# eif-2bepsilon Translation initiation factor eIF2B subunit epsilon, Caenorhabditis elegans [Q18994]

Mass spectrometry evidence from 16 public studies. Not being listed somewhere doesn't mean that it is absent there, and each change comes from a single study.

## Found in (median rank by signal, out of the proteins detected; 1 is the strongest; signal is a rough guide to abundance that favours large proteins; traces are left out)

- whole worm | no. 700 of 1400 (1 study)
- whole animal | no. 1700 of 5000 (3 studies, 1600 to 1900)
- young adult | no. 1900 of 5200 (2 studies, 1400 to 2400)
- gonad | no. 1500 of 2700 (1 study)
- whole body | no. 2300 of 5100 (3 studies, 2300 to 2600)
- whole organism | no. 2300 of 4500 (5 studies, 1300 to 3400)

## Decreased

- D76N β2-microglobulin expression vs control strain — whole day-5 adult Caenorhabditis elegans (smg-1 background strain PD8120) grown at 25°C — quantified only in Control (n=3)

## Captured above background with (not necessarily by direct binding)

- Hsp16.2 pull-down vs pre-immune serum control, at 20 °C — antiserum co-immunoprecipitations from lysate of mixed-stage Caenorhabditis elegans worms — 3x (n=3)